# OSJNBb0034P05.1 (Expressed protein) in Oryza sativa [A3AJF4]

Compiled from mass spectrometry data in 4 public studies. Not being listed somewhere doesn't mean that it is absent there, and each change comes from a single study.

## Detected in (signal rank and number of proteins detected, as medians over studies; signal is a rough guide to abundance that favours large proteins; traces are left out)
• seedling [no. 1400 of 4200 (1 study)]
• leaf [no. 2000 of 7800 (3 studies, 1500 to 2100)]
• seed [no. 2100 of 6000 (1 study)]